Sus scrofa SNRPB2 U1 small nuclear ribonucleoprotein A

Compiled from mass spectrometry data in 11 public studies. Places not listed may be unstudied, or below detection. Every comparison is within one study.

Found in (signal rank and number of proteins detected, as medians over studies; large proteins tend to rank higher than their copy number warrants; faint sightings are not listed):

pancreatic ductal organoids: no. 1000 of 8300 (1 study)
stomach fundus: no. 920 of 2400 (1 study)
duodenum: no. 1300 of 3500 (1 study)
stomach pylorus: no. 1300 of 3000 (1 study)
cecum: no. 1500 of 3500 (1 study)
pituitary gland: no. 2000 of 6400 (1 study)
IPEC-J2 cells (Sus scrofa with Salmonella enterica): no. 1200 of 2100 (1 study)
lung: no. 2100 of 6100 (1 study)
IPEC-J2 cells: no. 1200 of 2000 (1 study)
jejunum: no. 1700 of 3500 (1 study)
pancreas: no. 2400 of 6500 (2 studies, 1900 to 2900)
liver: no. 2200 of 5600 (1 study)
anterior pituitary cells: no. 2500 of 6400 (1 study)
ileum: no. 2000 of 3300 (1 study)
proximal colon: no. 2100 of 3500 (1 study)
kidney: no. 2200 of 3300 (1 study)
endometrium: no. 3300 of 5100 (1 study)